Proteins of striatal synaptic mitochondria from wild-type C57BL/6J mice [1-204 of 1020]

Synaptosomes were isolated from pooled mouse striata of 3-month-old male wild-type mice on a Percoll gradient, and their mitochondria were analysed by label-free mass spectrometry. The mice had received deuterated leucine in the diet for 3 to 17 days before sampling as part of a turnover study, and light and heavy signals were summed. Each sample pools tissue from several mice, and the animals served as controls for parkin knockout mice, which lack a ubiquitin ligase that tags damaged mitochondria for mitophagy; the study found that loss of parkin left synaptic mitochondrial protein turnover essentially unchanged, suggesting basal mitophagy depends little on parkin.

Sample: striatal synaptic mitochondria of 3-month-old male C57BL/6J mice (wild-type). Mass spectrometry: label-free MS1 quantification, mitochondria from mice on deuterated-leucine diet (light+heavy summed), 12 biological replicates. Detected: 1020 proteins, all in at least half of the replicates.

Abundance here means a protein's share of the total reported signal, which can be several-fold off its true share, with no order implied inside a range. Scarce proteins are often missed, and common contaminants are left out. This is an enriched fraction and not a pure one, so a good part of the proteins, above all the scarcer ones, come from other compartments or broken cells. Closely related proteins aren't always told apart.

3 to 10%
Aco2 (Aconitate hydratase, mitochondrial) | usual location: mitochondrion
Atp5f1a (ATP synthase F(1) complex subunit alpha, mitochondrial) | usual location: mitochondrion and cell membrane
Atp5f1b (ATP synthase F(1) complex catalytic subunit beta, mitochondrial) | usual location: mitochondrion
Mdh2 (Malate dehydrogenase, mitochondrial) | usual location: mitochondrion
Slc25a5 (ADP/ATP translocase 2) | usual location: mitochondrion and membrane

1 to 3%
Atp5f1c (ATP synthase F(1) complex subunit gamma, mitochondrial) | usual location: mitochondrion
Cs (Citrate synthase, mitochondrial) | usual location: mitochondrion
Got2 (Aspartate aminotransferase, mitochondrial) | usual location: mitochondrion and cell membrane
Hk1 (Hexokinase-1) | usual location: mitochondrion and cytoplasm
Hspd1 (60 kDa heat shock protein, mitochondrial) | usual location: mitochondrion
Slc25a4 (ADP/ATP translocase 1) | usual location: mitochondrion and membrane
Tubb4b (Tubulin beta-4B chain) | usual location: cytoplasm and cytoskeleton
Uqcrc1 (Cytochrome b-c1 complex subunit 1, mitochondrial) | usual location: mitochondrion
Uqcrc2 (Cytochrome b-c1 complex subunit 2, mitochondrial) | usual location: mitochondrion
Vdac1 (Non-selective voltage-gated ion channel VDAC1) | usual location: mitochondrion and cell membrane

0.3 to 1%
Abat (4-aminobutyrate aminotransferase, mitochondrial) | usual location: mitochondrion
Acat1 (Acetyl-CoA acetyltransferase, mitochondrial) | usual location: mitochondrion
Actb (Actin, cytoplasmic 1) | usual location: cytoplasm and cytoskeleton
Aldh5a1 (Succinate-semialdehyde dehydrogenase, mitochondrial) | usual location: mitochondrion
Aldoa (Fructose-bisphosphate aldolase A) | usual location: cytoplasm and myofibril
Atp1a3 (Sodium/potassium-transporting ATPase subunit alpha-3) | usual location: cell membrane
Atp5pb (ATP synthase peripheral stalk subunit b, mitochondrial) | usual location: mitochondrion
Atp5pd (ATP synthase peripheral stalk subunit d, mitochondrial) | usual location: mitochondrion
Atp5po (ATP synthase peripheral stalk subunit OSCP, mitochondrial) | usual location: mitochondrion
Atp6v1a (V-type proton ATPase catalytic subunit A) | usual location: cytoplasm and cytosol
Cisd1 (CDGSH iron-sulfur domain-containing protein 1) | usual location: mitochondrion
Ckb (Creatine kinase B-type) | usual location: cytoplasm and cytosol
Ckmt1 (Creatine kinase U-type, mitochondrial) | usual location: mitochondrion
Cltc (Clathrin heavy chain 1) | usual location: cytoplasmic vesicle membrane and membrane
Cox4i1 (Cytochrome c oxidase subunit 4 isoform 1, mitochondrial) | usual location: mitochondrion
Cox5a (Cytochrome c oxidase subunit 5A, mitochondrial) | usual location: mitochondrion
Cyc1 (Cytochrome c1, heme protein, mitochondrial) | usual location: mitochondrion
Dlat (Dihydrolipoyllysine-residue acetyltransferase component of pyruvate dehydrogenase complex, mitochondrial) | usual location: mitochondrion
Dld (Dihydrolipoyl dehydrogenase, mitochondrial) | usual location: mitochondrion and nucleus
Dpysl2 (Dihydropyrimidinase-related protein 2) | usual location: cytoplasm and cytosol
Eno1 (Alpha-enolase) | usual location: cytoplasm and cell membrane
Gapdh (Glyceraldehyde-3-phosphate dehydrogenase) | usual location: cytoplasm and cytosol
Gls (Glutaminase kidney isoform, mitochondrial) | usual location: mitochondrion and cytoplasm
Glud1 (Glutamate dehydrogenase 1, mitochondrial) | usual location: mitochondrion and endoplasmic reticulum
Hspa8 (Heat shock cognate 71 kDa protein) | usual location: cytoplasm and melanosome
Hspa9 (Stress-70 protein, mitochondrial) | usual location: mitochondrion and nucleus
Hspe1 (10 kDa heat shock protein, mitochondrial) | usual location: mitochondrion
Idh3a (Isocitrate dehydrogenase [NAD] subunit alpha, mitochondrial) | usual location: mitochondrion
Idh3g (Isocitrate dehydrogenase [NAD] subunit gamma 1, mitochondrial) | usual location: mitochondrion
Immt (MICOS complex subunit Mic60) | usual location: mitochondrion
Mtatp8 (ATP synthase F(0) complex subunit 8) | usual location: mitochondrion
Mtco2 (Cytochrome c oxidase subunit 2) | usual location: mitochondrion
Ndufa4 (Cytochrome c oxidase subunit NDUFA4) | usual location: mitochondrion
Ndufs1 (NADH-ubiquinone oxidoreductase 75 kDa subunit, mitochondrial) | usual location: mitochondrion
Ndufv1 (NADH dehydrogenase [ubiquinone] flavoprotein 1, mitochondrial) | usual location: mitochondrion
Ogdh (2-oxoglutarate dehydrogenase complex component E1) | usual location: mitochondrion and nucleus
Opa1 (Dynamin-like GTPase OPA1, mitochondrial) | usual location: mitochondrion
Pdha1 (Pyruvate dehydrogenase E1 component subunit alpha, somatic form, mitochondrial) | usual location: mitochondrion
Pdhb (Pyruvate dehydrogenase E1 component subunit beta, mitochondrial) | usual location: mitochondrion
Pkm (Pyruvate kinase PKM) | usual location: cytoplasm and nucleus
Prdx3 (Thioredoxin-dependent peroxide reductase, mitochondrial) | usual location: mitochondrion and cytoplasm
Prdx5 (Peroxiredoxin-5, mitochondrial) | usual location: mitochondrion and cytoplasm
Sdha (Succinate dehydrogenase [ubiquinone] flavoprotein subunit, mitochondrial) | usual location: mitochondrion
Sdhb (Succinate dehydrogenase [ubiquinone] iron-sulfur subunit, mitochondrial) | usual location: mitochondrion
Slc25a12 (Electrogenic aspartate/glutamate antiporter SLC25A12, mitochondrial) | usual location: mitochondrion
Slc25a22 (Mitochondrial glutamate carrier 1) | usual location: mitochondrion
Slc25a3 (Solute carrier family 25 member 3) | usual location: mitochondrion
Sod2 (Superoxide dismutase [Mn], mitochondrial) | usual location: mitochondrion
Stxbp1 (Syntaxin-binding protein 1) | usual location: cytoplasm and cytosol
Sucla2 (Succinate--CoA ligase [ADP-forming] subunit beta, mitochondrial) | usual location: mitochondrion
Syn1 (Synapsin-1) | usual location: synapse and Golgi
Syn2 (Synapsin-2) | usual location: synapse
Tomm70 (Mitochondrial import receptor subunit TOM70) | usual location: mitochondrion
Tuba1a/Tuba3a (Tubulin alpha-1A chain) | usual location: cytoplasm and cytoskeleton
Tufm (Elongation factor Tu, mitochondrial) | usual location: mitochondrion
Vdac2 (Non-selective voltage-gated ion channel VDAC2) | usual location: mitochondrion and membrane
Vdac3 (Non-selective voltage-gated ion channel VDAC3) | usual location: mitochondrion and membrane
Ywhaz (14-3-3 protein zeta/delta) | usual location: cytoplasm and melanosome

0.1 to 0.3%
Acaa2 (3-ketoacyl-CoA thiolase, mitochondrial) | usual location: mitochondrion
Alb (Albumin) | usual location: secreted
Aldh6a1 (Methylmalonate-semialdehyde/malonate-semialdehyde dehydrogenase [acylating], mitochondrial) | usual location: mitochondrion
Ap2a1 (AP-2 complex subunit alpha-1) | usual location: cell membrane and membrane
Ap2b1 (AP-2 complex subunit beta) | usual location: cell membrane and membrane
Atp1b1 (Sodium/potassium-transporting ATPase subunit beta-1) | usual location: cell membrane and apical cell membrane
Atp5f1d (ATP synthase F(1) complex subunit delta, mitochondrial) | usual location: mitochondrion
Atp5f1e (ATP synthase F(1) complex subunit epsilon, mitochondrial) | usual location: mitochondrion
Atp5me (ATP synthase F(0) complex subunit e, mitochondrial) | usual location: mitochondrion
Atp6v0a1 (V-type proton ATPase 116 kDa subunit a 1) | usual location: cytoplasmic vesicle and clathrin-coated vesicle membrane
Atp6v1b2 (V-type proton ATPase subunit B, brain isoform) | usual location: apical cell membrane and melanosome
Bdh1 (D-beta-hydroxybutyrate dehydrogenase, mitochondrial) | usual location: mitochondrion
Camk2a (Calcium/calmodulin-dependent protein kinase type II subunit alpha) | usual location: cytoplasm and synapse
Chchd3 (MICOS complex subunit Mic19) | usual location: mitochondrion and cytoplasm
Cox5b (Cytochrome c oxidase subunit 5B, mitochondrial) | usual location: mitochondrion
Cox7a2 (Cytochrome c oxidase subunit 7A2, mitochondrial) | usual location: mitochondrion
Cycs (Cytochrome c, somatic) | usual location: mitochondrion
Dlst (Dihydrolipoyllysine-residue succinyltransferase component of 2-oxoglutarate dehydrogenase complex, mitochondrial) | usual location: mitochondrion and nucleus
Dnm1 (Dynamin-1) | usual location: cell membrane and membrane
Echs1 (Enoyl-CoA hydratase, mitochondrial) | usual location: mitochondrion
Eno2 (Gamma-enolase) | usual location: cytoplasm and cell membrane
Etfa (Electron transfer flavoprotein subunit alpha, mitochondrial) | usual location: mitochondrion
Etfdh (Electron transfer flavoprotein-ubiquinone oxidoreductase, mitochondrial) | usual location: mitochondrion
Fh (Fumarate hydratase, mitochondrial) | usual location: mitochondrion and cytoplasm
Gatd3 (Glutamine amidotransferase-like class 1 domain-containing protein 3, mitochondrial) | usual location: mitochondrion
Gnao1 (Guanine nucleotide-binding protein G(o) subunit alpha) | usual location: cell membrane and membrane
Gnb1 (Guanine nucleotide-binding protein G(I)/G(S)/G(T) subunit beta-1)
Got1 (Aspartate aminotransferase, cytoplasmic) | usual location: cytoplasm
Gpd2 (Glycerol-3-phosphate dehydrogenase, mitochondrial) | usual location: mitochondrion
Hadha (Trifunctional enzyme subunit alpha, mitochondrial) | usual location: mitochondrion
Hsp90aa1 (Heat shock protein HSP 90-alpha) | usual location: nucleus and cytoplasm
Idh2 (Isocitrate dehydrogenase [NADP], mitochondrial) | usual location: mitochondrion
Ldha (L-lactate dehydrogenase A chain) | usual location: cytoplasm
Ldhb (L-lactate dehydrogenase B chain) | usual location: cytoplasm and mitochondrion
Letm1 (Mitochondrial proton/calcium exchanger protein) | usual location: mitochondrion
Maob (Amine oxidase [flavin-containing] B) | usual location: mitochondrion
Mapt (Microtubule-associated protein tau) | usual location: cytoplasm and cytosol
Mdh1 (Malate dehydrogenase, cytoplasmic) | usual location: cytoplasm and cytosol
Ndufa10 (NADH dehydrogenase [ubiquinone] 1 alpha subcomplex subunit 10, mitochondrial) | usual location: mitochondrion
Ndufa12 (NADH dehydrogenase [ubiquinone] 1 alpha subcomplex subunit 12) | usual location: mitochondrion
Ndufa2 (NADH dehydrogenase [ubiquinone] 1 alpha subcomplex subunit 2) | usual location: mitochondrion
Ndufa8 (NADH dehydrogenase [ubiquinone] 1 alpha subcomplex subunit 8) | usual location: mitochondrion
Ndufa9 (NADH dehydrogenase [ubiquinone] 1 alpha subcomplex subunit 9, mitochondrial) | usual location: mitochondrion
Ndufb4 (NADH dehydrogenase [ubiquinone] 1 beta subcomplex subunit 4) | usual location: mitochondrion
Ndufb7 (NADH dehydrogenase [ubiquinone] 1 beta subcomplex subunit 7) | usual location: mitochondrion
Ndufs2 (NADH dehydrogenase [ubiquinone] iron-sulfur protein 2, mitochondrial) | usual location: mitochondrion
Ndufs3 (NADH dehydrogenase [ubiquinone] iron-sulfur protein 3, mitochondrial) | usual location: mitochondrion
Ndufs7 (NADH dehydrogenase [ubiquinone] iron-sulfur protein 7, mitochondrial) | usual location: mitochondrion
Nipsnap1 (Protein NipSnap homolog 1) | usual location: mitochondrion
Nipsnap2 (Protein NipSnap homolog 2) | usual location: mitochondrion and cytoplasm
Nsf (Vesicle-fusing ATPase) | usual location: cytoplasm
Oxct1 (Succinyl-CoA:3-ketoacid coenzyme A transferase 1, mitochondrial) | usual location: mitochondrion
Pc (Pyruvate carboxylase, mitochondrial) | usual location: mitochondrion
Pdhx (Pyruvate dehydrogenase protein X component, mitochondrial) | usual location: mitochondrion
Pgam1 (Phosphoglycerate mutase 1)
Pgk1 (Phosphoglycerate kinase 1) | usual location: cytoplasm and cytosol
Phb1 (Prohibitin 1) | usual location: mitochondrion and nucleus
Phb2 (Prohibitin-2) | usual location: mitochondrion and cytoplasm
Ppia (Peptidyl-prolyl cis-trans isomerase A) | usual location: cytoplasm and secreted
Rab3a (Ras-related protein Rab-3A) | usual location: cytoplasm and cytosol
Sfxn3 (Sideroflexin-3) | usual location: mitochondrion
Sfxn5 (Sideroflexin-5) | usual location: mitochondrion
Sh3gl2 (Endophilin-A1) | usual location: cytoplasm and membrane
Slc25a11 (Mitochondrial 2-oxoglutarate/malate carrier protein) | usual location: mitochondrion
Stx1b (Syntaxin-1B) | usual location: membrane
Suclg1 (Succinate--CoA ligase [ADP/GDP-forming] subunit alpha, mitochondrial) | usual location: mitochondrion
Sv2a (Synaptic vesicle glycoprotein 2A) | usual location: presynapse and cytoplasmic vesicle
Syp (Synaptophysin) | usual location: cytoplasmic vesicle and secretory vesicle
Syt1 (Synaptotagmin-1) | usual location: cytoplasmic vesicle and secretory vesicle membrane
Tpi1 (Triosephosphate isomerase) | usual location: cytoplasm
Tuba4a (Tubulin alpha-4A chain) | usual location: cytoplasm and cytoskeleton
Tubb2a (Tubulin beta-2A chain) | usual location: cytoplasm and cytoskeleton
Uchl1 (Ubiquitin carboxyl-terminal hydrolase isozyme L1) | usual location: cytoplasm and endoplasmic reticulum
Uqcrb (Cytochrome b-c1 complex subunit 7) | usual location: mitochondrion
Uqcrfs1 (Cytochrome b-c1 complex subunit Rieske, mitochondrial) | usual location: mitochondrion
Uqcrq (Cytochrome b-c1 complex subunit 8) | usual location: mitochondrion
Vamp2/Vamp3 (Vesicle-associated membrane protein 2) | usual location: cytoplasmic vesicle and secretory vesicle
Wdr13 (WD repeat-containing protein 13) | usual location: nucleus
Ywhae (14-3-3 protein epsilon) | usual location: nucleus and cytoplasm

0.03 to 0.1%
Acadl (Long-chain specific acyl-CoA dehydrogenase, mitochondrial) | usual location: mitochondrion
Acot13 (Acyl-coenzyme A thioesterase 13) | usual location: cytoplasm and cytosol
Agk (Acylglycerol kinase, mitochondrial) | usual location: mitochondrion
Amph (Amphiphysin) | usual location: cytoplasmic vesicle and secretory vesicle
Ap2a2 (AP-2 complex subunit alpha-2) | usual location: cell membrane and membrane
Arf3/Arf1/Arf2 (ADP-ribosylation factor 3) | usual location: Golgi and cytoplasm
Atp5mf (ATP synthase F(0) complex subunit f, mitochondrial) | usual location: mitochondrion
Atp5mg (ATP synthase F(0) complex subunit g, mitochondrial) | usual location: mitochondrion
Atp5mj (ATP synthase F(0) complex subunit j, mitochondrial) | usual location: mitochondrion
Atp6v1e1 (V-type proton ATPase subunit E 1) | usual location: apical cell membrane and cytoplasmic vesicle
Atp6v1h (V-type proton ATPase subunit H) | usual location: cytoplasmic vesicle and clathrin-coated vesicle membrane
Auh (Methylglutaconyl-CoA hydratase, mitochondrial) | usual location: mitochondrion
Cadps (Calcium-dependent secretion activator 1) | usual location: synapse and cytoplasmic vesicle
Camk2b (Calcium/calmodulin-dependent protein kinase type II subunit beta) | usual location: cytoplasm and cytoskeleton
Cfl1 (Cofilin-1) | usual location: nucleus and cytoplasm
Chchd6 (MICOS complex subunit Mic25) | usual location: mitochondrion
Cyb5b (Cytochrome b5 type B) | usual location: mitochondrion
Dpysl5 (Dihydropyrimidinase-related protein 5) | usual location: cytoplasm
Etfb (Electron transfer flavoprotein subunit beta) | usual location: mitochondrion
Gdi1 (Rab GDP dissociation inhibitor alpha) | usual location: cytoplasm and Golgi
Gpi (Glucose-6-phosphate isomerase) | usual location: cytoplasm and secreted
Hadhb (Trifunctional enzyme subunit beta, mitochondrial) | usual location: mitochondrion and endoplasmic reticulum
Hsph1 (Heat shock protein 105 kDa) | usual location: cytoplasm and nucleus
Iars2 (Isoleucine--tRNA ligase, mitochondrial) | usual location: mitochondrion
Kgd4 (Alpha-ketoglutarate dehydrogenase component 4) | usual location: mitochondrion
Lonp1 (Lon protease homolog, mitochondrial) | usual location: mitochondrion
Lrpprc (Leucine-rich PPR motif-containing protein, mitochondrial) | usual location: mitochondrion and nucleus
Mtch2 (Mitochondrial carrier homolog 2) | usual location: mitochondrion
Ndufa13 (NADH dehydrogenase [ubiquinone] 1 alpha subcomplex subunit 13) | usual location: mitochondrion and nucleus
Ndufa5 (NADH dehydrogenase [ubiquinone] 1 alpha subcomplex subunit 5) | usual location: mitochondrion
Ndufa6 (NADH dehydrogenase [ubiquinone] 1 alpha subcomplex subunit 6) | usual location: mitochondrion
Ndufa7 (NADH dehydrogenase [ubiquinone] 1 alpha subcomplex subunit 7) | usual location: mitochondrion
Ndufb10 (NADH dehydrogenase [ubiquinone] 1 beta subcomplex subunit 10) | usual location: mitochondrion
Ndufc2 (NADH dehydrogenase [ubiquinone] 1 subunit C2) | usual location: mitochondrion
Ndufs5 (NADH dehydrogenase [ubiquinone] iron-sulfur protein 5) | usual location: mitochondrion
Ndufs6 (NADH dehydrogenase [ubiquinone] iron-sulfur protein 6, mitochondrial) | usual location: mitochondrion
Ndufv2 (NADH dehydrogenase [ubiquinone] flavoprotein 2, mitochondrial) | usual location: mitochondrion
Pacsin1 (Protein kinase C and casein kinase substrate in neurons protein 1) | usual location: cytoplasm and cell projection
Pebp1 (Phosphatidylethanolamine-binding protein 1) | usual location: cytoplasm
Ppp2r1a (Serine/threonine-protein phosphatase 2A 65 kDa regulatory subunit A alpha isoform) | usual location: cytoplasm and nucleus
Ppp3ca (Protein phosphatase 3 catalytic subunit alpha) | usual location: cytoplasm and cell membrane
Samm50 (Sorting and assembly machinery component 50 homolog) | usual location: mitochondrion and cytoplasm
Septin5 (Septin-5) | usual location: cytoplasm and cytoskeleton
Slc1a2 (Excitatory amino acid transporter 2) | usual location: cell membrane
Snap91 (Clathrin coat assembly protein AP180) | usual location: cell membrane and membrane
Snca (Alpha-synuclein) | usual location: cytoplasm and membrane
Thy1 (Thy-1 membrane glycoprotein) | usual location: cell membrane
Tmem65 (Transmembrane protein 65) | usual location: cell membrane and mitochondrion
Tst (Thiosulfate sulfurtransferase) | usual location: mitochondrion
Uba52/Rps27a/Ubb/… (Ubiquitin-ribosomal protein eL40 fusion protein) | usual location: cytoplasm and nucleus
Vamp1 (Vesicle-associated membrane protein 1) | usual location: cytoplasmic vesicle and secretory vesicle
Ywhag (14-3-3 protein gamma) | usual location: cytoplasm and cytosol

ATP synthase, the ADP/ATP translocases, TCA cycle enzymes and the aspartate–glutamate shuttle dominate, together with mitochondrial proteins important in brain such as creatine kinase U-type and 4-aminobutyrate aminotransferase. Hexokinase-1, which binds the outer mitochondrial membrane in neurons, ranks high. Tubulins, synapsin-1, clathrin heavy chain and the neuronal Na+/K+-ATPase alpha-3 subunit reflect carry-over of synaptosomal material into the preparation.